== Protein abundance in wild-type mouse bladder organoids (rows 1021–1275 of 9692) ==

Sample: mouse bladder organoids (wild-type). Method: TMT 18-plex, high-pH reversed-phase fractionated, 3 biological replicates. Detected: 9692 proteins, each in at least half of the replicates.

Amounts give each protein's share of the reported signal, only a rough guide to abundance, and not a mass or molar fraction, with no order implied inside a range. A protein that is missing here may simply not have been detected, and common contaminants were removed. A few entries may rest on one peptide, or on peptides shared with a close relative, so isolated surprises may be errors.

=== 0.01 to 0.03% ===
- Acat2 Acetyl-CoA acetyltransferase, cytosolic [Q8CAY6]
- Acsl5 Long-chain-fatty-acid--CoA ligase 5 [Q8JZR0]
- Actc1 Actin, alpha cardiac muscle 1 [P68033]
- Adh5 Alcohol dehydrogenase class-3 [P28474]
- Ak1 Adenylate kinase isoenzyme 1 [Q9R0Y5]
- Akap13 A-kinase anchor protein 13 [A0A140LJJ5]
- Alcam Activated leukocyte cell adhesion molecule [E9Q3Q6]
- Aldh4a1 Delta-1-pyrroline-5-carboxylate dehydrogenase, mitochondrial [Q8CHT0]
- Aldh9a1 4-trimethylaminobutyraldehyde dehydrogenase [Q9JLJ2]
- Anapc1 Anaphase-promoting complex subunit 1 [P53995]
- Ano1 Anoctamin-1 [Q8BHY3]
- Ap1b1 AP complex subunit beta [Q5SVG5]
- Ap3b1 AP-3 complex subunit beta-1 [Q9Z1T1]
- Ap3d1 AP-3 complex subunit delta-1 [O54774]
- Apex1 DNA repair nuclease/redox regulator APEX1 [P28352]
- App Amyloid-beta precursor protein [P12023]
- Arfgap2 ADP-ribosylation factor GTPase-activating protein 2 [Q99K28]
- Arfgap3 ADP-ribosylation factor GTPase-activating protein 3 [A0A0R4J0T8]
- Arhgap5 Rho GTPase-activating protein 5 [P97393]
- Arhgef7 Rho guanine nucleotide exchange factor 7 [Q9ES28]
- Asph Aspartyl/asparaginyl beta-hydroxylase [A2AL85]
- Atp13a1 Endoplasmic reticulum transmembrane helix translocase [Q9EPE9]
- Atp6v1c1 V-type proton ATPase subunit C 1 [Q9Z1G3]
- Atpif1 ATP synthase F1 subunit epsilon [E9PV44]
- Bicd2 Protein bicaudal D homolog 2 [Q921C5]
- Blvra Biliverdin reductase A [Q9CY64]
- Btaf1 B-TFIID TATA-box-binding protein-associated factor 1 [E9QAE3]
- Calm2 Calmodulin-2 [P0DP27]
- Capn2 Calpain-2 catalytic subunit [O08529]
- Cavin1 Caveolae-associated protein 1 [O54724]
- Ccar2 Cell cycle and apoptosis regulator protein 2 [Q8VDP4]
- Ccdc93 Coiled-coil domain-containing protein 93 [Q7TQK5]
- Cdc42bpg Serine/threonine-protein kinase MRCK gamma [Q80UW5]
- Cdc5l Cell division cycle 5-like protein [Q6A068]
- Cdh1 Cadherin-1 [A0A0R4IZW5]
- Chmp1a Charged multivesicular body protein 1a [Q921W0]
- Chordc1 Cysteine and histidine-rich domain-containing protein 1 [Q9D1P4]
- Clasp1 CLIP-associating protein 1 [A0A087WQF1]
- Cnn3 Calponin-3 [Q9DAW9]
- Comt Catechol O-methyltransferase [O88587]
- Copg2 Coatomer subunit gamma-2 [Q9QXK3]
- Coro1b Coronin-1B [Q9WUM3]
- Cox5b Cytochrome c oxidase subunit 5B, mitochondrial [P19536]
- Cpd Carboxypeptidase D [O89001]
- Cpne1 Copine-1 [Q8C166]
- Cpsf1 Cleavage and polyadenylation specificity factor subunit 1 [Q9EPU4]
- Cttnbp2nl CTTNBP2 N-terminal-like protein [Q99LJ0]
- Cyp51a1 Lanosterol 14-alpha demethylase [Q8K0C4]
- Cyrib CYFIP-related Rac1 interactor B [Q921M7]
- Dap Death-associated protein 1 [Q91XC8]
- Dcxr L-xylulose reductase [Q91X52]
- Ddx18 ATP-dependent RNA helicase DDX18 [Q8K363]
- Ddx42 ATP-dependent RNA helicase DDX42 [Q810A7]
- Dennd4c DENN domain-containing protein 4C [A6H8H2]
- Dhx29 ATP-dependent RNA helicase DHX29 [Q6PGC1]
- Dhx9 DEAH box protein 9 [A0A087WPL5]
- Dip2b Disco-interacting protein 2 homolog B [Q3UH60]
- Dlg1 Disks large homolog 1 [H7BWY4]
- Dnajb1 DnaJ homolog subfamily B member 1 [Q9QYJ3]
- Dnajb11 DnaJ homolog subfamily B member 11 [Q99KV1]
- Dnajc2 DnaJ homolog subfamily C member 2 [P54103]
- Dnajc3 DnaJ homolog subfamily C member 3 [Q91YW3]
- Dock7 Dedicator of cytokinesis protein 7 [A2A9M5]
- Drg2 Developmentally-regulated GTP-binding protein 2 [Q9QXB9]
- Eef2k Eukaryotic elongation factor 2 kinase [O08796]
- Ehd2 EH domain-containing protein 2 [Q8BH64]
- Elavl1 ELAV-like protein 1 [P70372]
- Elob Elongin-B [P62869]
- Enah Protein enabled homolog [E9QKR1]
- Epha2 Ephrin type-A receptor 2 [Q03145]
- Eps15l1 Epidermal growth factor receptor substrate 15-like 1 [Q60902]
- Eps8l2 Epidermal growth factor receptor kinase substrate 8-like protein 2 [Q99K30]
- Erbin Erbb2ip protein [B7ZNX6]
- Esyt1 Extended synaptotagmin-1 [Q3U7R1]
- Exosc10 Exosome complex component 10 [P56960]
- Faf1 FAS-associated factor 1 [P54731]
- Fat1 FAT atypical cadherin 1 [A0A1L1SQU7]
- Fen1 Flap endonuclease 1 [Q91Z50]
- Fhl2 Four and a half LIM domains protein 2 [O70433]
- Fkbp15 FK506-binding protein 15 [Q6P9Q6]
- Gak Cyclin-G-associated kinase [Q99KY4]
- Gale UDP-glucose 4-epimerase [Q8R059]
- Gapvd1 GTPase-activating protein and VPS9 domain-containing protein 1 [Q6PAR5]
- Gdi1 Rab GDP dissociation inhibitor alpha [P50396]
- Gemin5 Gem-associated protein 5 [A2AFQ9]
- Gigyf2 GRB10-interacting GYF protein 2 [G3UYG6]
- Gls Glutaminase kidney isoform, mitochondrial [D3Z7P3]
- Gmds GDP-mannose 4,6 dehydratase [Q8K0C9]
- Gna11 Guanine nucleotide-binding protein subunit alpha-11 [P21278]
- Gnai2 Guanine nucleotide-binding protein G(i) subunit alpha-2 [P08752]
- Gnas Guanine nucleotide-binding protein G(s) subunit alpha isoforms short [P63094]
- Golga2 Golgin subfamily A member 2 [A0A6I8MX07]
- Golga3 Golgin subfamily A member 3 [E9QP99]
- Gpx1 Glutathione peroxidase 1 [P11352]
- Gpx2 Glutathione peroxidase 2 [Q9JHC0]
- Gtf2f2 General transcription factor IIF subunit 2 [Q8R0A0]
- Gtf3c1 General transcription factor 3C polypeptide 1 [Q8K284]
- Hnrnpa0 Heterogeneous nuclear ribonucleoprotein A0 [Q9CX86]
- Hnrnph1 Heterogeneous nuclear ribonucleoprotein H [Q8C2Q7]
- Hnrnpul2 Heterogeneous nuclear ribonucleoprotein U-like protein 2 [Q00PI9]
- Hsd17b12 Very-long-chain 3-oxoacyl-CoA reductase [O70503]
- Iars2 Isoleucine--tRNA ligase, mitochondrial [Q8BIJ6]
- Icam1 Intercellular adhesion molecule 1 [P13597]
- Ipo4 Importin-4 [Q8VI75]
- Ipo9 Importin-9 [E9QKZ2]
- Irf3 Interferon regulatory factor 3 [P70671]
- Irf6 Interferon regulatory factor 6 [P97431]
- Itgav Integrin alpha-V [P43406]
- Khdrbs1 KH domain-containing, RNA-binding, signal transduction-associated protein 1 [Q60749]
- Kif13b Kinesin family member 13B [A0A286YCV9]
- Klc3 Kinesin light chain 3 [Q91W40]
- Kpna6 Importin subunit alpha [Q4FJZ2]
- Krt18 Keratin, type I cytoskeletal 18 [P05784]
- Lamb3 Laminin subunit beta-3 [Q61087]
- Lap3 Cytosol aminopeptidase [Q9CPY7]
- Lbr Delta(14)-sterol reductase LBR [Q3U9G9]
- Lsm6 U6 snRNA-associated Sm-like protein LSm6 [P62313]
- Luc7l2 Putative RNA-binding protein Luc7-like 2 [Q7TNC4]
- Ly6d Lymphocyte antigen 6D [P35459]
- Lypla1 Acyl-protein thioesterase 1 [J3QP56]
- Map7d1 MAP7 domain-containing protein 1 [A2AJI0]
- Mark3 MAP/microtubule affinity-regulating kinase 3 [Q03141]
- Mast4 Non-specific serine/threonine protein kinase [E9QPR4]
- Mfge8 Lactadherin [P21956]
- Mia2 Melanoma inhibitory activity protein 2 [Q91ZV0]
- Mink1 Misshapen-like kinase 1 [G3X9G2]
- Mlkl Mixed lineage kinase domain-like protein [Q9D2Y4]
- Mmut Methylmalonyl-CoA mutase, mitochondrial [P16332]
- Mpp1 55 kDa erythrocyte membrane protein [P70290]
- Mta1 Metastasis-associated protein MTA1 [F8WHY8]
- Myo1d Unconventional myosin-Id [Q5SYD0]
- Myo5b Unconventional myosin-Vb [G5E8G6]
- Naa35 N-alpha-acetyltransferase 35, NatC auxiliary subunit [Q6PHQ8]
- Naca Nascent polypeptide-associated complex subunit alpha, muscle-specific form [P70670]
- Nap1l4 Nap1l4 protein [B7ZNL2]
- Naxd ATP-dependent (S)-NAD(P)H-hydrate dehydratase [Q9CZ42]
- Nbeal2 Neurobeachin-like protein 2 [E9Q9L6]
- Ncapg Non-SMC condensin I complex, subunit G [E9PWG6]
- Ncor2 Nuclear receptor corepressor 2 [F8VQL9]
- Ndufv1 NADH dehydrogenase [ubiquinone] flavoprotein 1, mitochondrial [D3YUM1]
- Nemf Ribosome quality control complex subunit NEMF [Q8CCP0]
- Nfkb2 Nuclear factor NF-kappa-B p100 subunit [Q9WTK5]
- Nt5c2 Cytosolic purine 5'-nucleotidase [E9Q9M1]
- Nudcd1 NudC domain-containing protein 1 [Q6PIP5]
- Nup107 Nuclear pore complex protein Nup107 [Q8BH74]
- Nup214 Nuclear pore complex protein Nup214 [Q80U93]
- Nxf1 Nuclear RNA export factor 1 [Q99JX7]
- Oga Protein O-GlcNAcase [Q9EQQ9]
- Opa1 Dynamin-like GTPase OPA1, mitochondrial [P58281]
- Osbp Oxysterol-binding protein 1 [Q3B7Z2]
- Osbpl3 Oxysterol-binding protein-related protein 3 [Q9DBS9]
- Padi4 Protein-arginine deiminase type-4 [Q9Z183]
- Pak1 Non-specific serine/threonine protein kinase [G5E884]
- Pbrm1 Protein polybromo-1 [E9Q4Y5]
- Pcca Propionyl-CoA carboxylase alpha chain, mitochondrial [Q91ZA3]
- Pcm1 Pericentriolar material 1 protein [Q9R0L6]
- Pcmt1 Protein-L-isoaspartate O-methyltransferase [E0CYV0]
- Pcx Pyruvate carboxylase [G5E8R3]
- Pdcd6 Programmed cell death protein 6 [P12815]
- Pdxdc1 Pyridoxal-dependent decarboxylase domain-containing protein 1 [A0A0R4J034]
- Pgm2 Phosphopentomutase [Q7TSV4]
- Pitpnb Phosphatidylinositol transfer protein beta isoform [Q8JZZ5]
- Plekhg3 Pleckstrin homology domain-containing family G member 3 [Q4VAC9]
- Pnn Pinin [Q3TUQ5]
- Pnpt1 Polyribonucleotide nucleotidyltransferase 1, mitochondrial [Q8K1R3]
- Ppm1g Protein phosphatase 1G [Q61074]
- Ppp1cc Serine/threonine-protein phosphatase PP1-gamma catalytic subunit [P63087]
- Ppp1r7 Protein phosphatase 1 regulatory subunit 7 [Q3UM45]
- Ppp2cb Serine/threonine-protein phosphatase 2A catalytic subunit beta isoform [P62715]
- Ppp2r5d Serine/threonine-protein phosphatase 2A 56 kDa regulatory subunit [Q91V89]
- Ppp4r3a Serine/threonine-protein phosphatase 4 regulatory subunit 3A [E9Q481]
- Ppp5c Serine/threonine-protein phosphatase 5 [Q60676]
- Prkca Protein kinase C [Q4VA93]
- Prpf6 Pre-mRNA-processing factor 6 [Q91YR7]
- Prpsap1 Phosphoribosyl pyrophosphate synthase-associated protein 1 [B1AT82]
- Prrc2b Protein PRRC2B [F8WHT3]
- Prxl2a Peroxiredoxin-like 2A [Q9CYH2]
- Psma2 Proteasome subunit alpha type-2 [P49722]
- Psmb1 Proteasome subunit beta type-1 [O09061]
- Psmb2 Proteasome subunit beta type-2 [Q9R1P3]
- Psmb4 Proteasome subunit beta type-4 [P99026]
- Psmd5 26S proteasome non-ATPase regulatory subunit 5 [Q8BJY1]
- Psme3 Proteasome activator complex subunit 3 [P61290]
- Psme4 Proteasome activator complex subunit 4 [Q5SSW2]
- Ptgs1 Prostaglandin G/H synthase 1 [P22437]
- Ptma Prothymosin alpha [P26350]
- Ptpn1 Tyrosine-protein phosphatase non-receptor type 1 [P35821]
- Ptpn11 Tyrosine-protein phosphatase non-receptor type 11 [P35235]
- Rab18 Ras-related protein Rab-18 [P35293]
- Rab2a Ras-related protein Rab-2A [P53994]
- Rab3gap2 Rab3 GTPase-activating protein non-catalytic subunit [A0A0A6YWM5]
- Ranbp3 Ran-binding protein 3 [A0A3B2WCL5]
- Rap1b Ras-related protein Rap-1b [Q99JI6]
- Rap1gds1 Rap1 GTPase-GDP dissociation stimulator 1 [E9Q912]
- Rbbp6 E3 ubiquitin-protein ligase RBBP6 [P97868]
- Rbm26 RNA-binding protein 26 [Q6NZN0]
- Rif1 Telomere-associated protein RIF1 [Q6PR54]
- Ripk3 Receptor-interacting serine/threonine-protein kinase 3 [Q9QZL0]
- Rnf20 E3 ubiquitin-protein ligase BRE1A [Q5DTM8]
- Rpap3 RNA polymerase II-associated protein 3 [Q9D706]
- Rps27l Small ribosomal subunit protein eS27-like [Q6ZWY3]
- Rps6ka1 Ribosomal protein S6 kinase [Q505N6]
- Rtn3 Reticulon-3 [Q9ES97]
- Scarb2 Lysosome membrane protein 2 [O35114]
- Scp2 Sterol carrier protein 2 [P32020]
- Sec16a Protein transport protein Sec16A [E9QAT4]
- Sec24b Sec24-related gene family, member B (S. cerevisiae) [Q80ZX0]
- Sec63 Translocation protein SEC63 homolog [Q8VHE0]
- Septin8 Septin [B7ZC46]
- Serpinb1a Leukocyte elastase inhibitor A [Q9D154]
- Setd3 Actin-histidine N-methyltransferase [Q91WC0]
- Slc25a11 Mitochondrial 2-oxoglutarate/malate carrier protein [Q9CR62]
- Slmap Sarcolemmal membrane-associated protein [Q3URD3]
- Smg1 Serine/threonine-protein kinase SMG1 [Q8BKX6]
- Snx1 Sorting nexin-1 [Q6NZD2]
- Snx3 Sorting nexin-3 [Q78ZM0]
- Sod2 Superoxide dismutase [Mn], mitochondrial [P09671]
- sp[8]
- Srm Spermidine synthase [Q64674]
- Srp68 Signal recognition particle subunit SRP68 [Q8BMA6]
- Srsf3 Serine/arginine-rich splicing factor 3 [P84104]
- Srsf4 Serine/arginine-rich-splicing factor 4 [Q542V3]
- Srsf5 Serine/arginine-rich splicing factor 5 [O35326]
- Sub1 Activated RNA polymerase II transcriptional coactivator p15 [P11031]
- Sucla2 Succinate--CoA ligase [ADP-forming] subunit beta, mitochondrial [Q9Z2I9]
- Suclg1 Succinate--CoA ligase [ADP/GDP-forming] subunit alpha, mitochondrial [Q9WUM5]
- Supt16 FACT complex subunit [G3X956]
- Swap70 Switch-associated protein 70 [Q6A028]
- Tbc1d15 TBC1 domain family member 15 [Q9CXF4]
- Tbca Tubulin-specific chaperone A [A0A1Y7VJ48]
- Tbcd Tubulin-specific chaperone D [Q8BYA0]
- Tfg TFG protein [Q9Z1A1]
- Thumpd1 THUMP domain-containing protein 1 [Q99J36]
- Tln2 Talin-2 [E9PUM4]
- Tmed9 Transmembrane emp24 domain-containing protein 9 [Q99KF1]
- Tmx3 Protein disulfide-isomerase TMX3 [Q8BXZ1]
- Tor1aip1 Torsin-1A-interacting protein 1 [Q921T2]
- Trim25 E3 ubiquitin/ISG15 ligase TRIM25 [Q5SU71]
- Twf1 Twinfilin-1 [Q91YR1]
- U2surp U2 snRNP-associated SURP motif-containing protein [Q6NV83]
- Ubxn1 UBX domain-containing protein 1 [Q922Y1]
- Uchl5 Ubiquitin carboxyl-terminal hydrolase isozyme L5 [Q9WUP7]
- Ufl1 E3 UFM1-protein ligase 1 [Q8CCJ3]
- Ugt1a7 UDP-glucuronosyltransferase 1A7 [Q6ZQM8]
- Umps Uridine 5'-monophosphate synthase [P13439]
- Usp10 Ubiquitin carboxyl-terminal hydrolase 10 [P52479]
- Vapb Vesicle-associated membrane protein-associated protein B [Q9QY76]
- Vat1 Synaptic vesicle membrane protein VAT-1 homolog [Q62465]
- Vbp1 Prefoldin subunit 3 [P61759]
- Wapl Wings apart-like protein homolog [Q65Z40]
- Wdr11 WD repeat-containing protein 11 [G5E8J3]
- Xpo5 Exportin-5 [Q924C1]
- Xrcc6 ATP-dependent DNA helicase 2 subunit 1 [A0A0R4J187]
- Ywhaq 14-3-3 protein theta [P68254]
- Zmpste24 CAAX prenyl protease 1 homolog [Q80W54]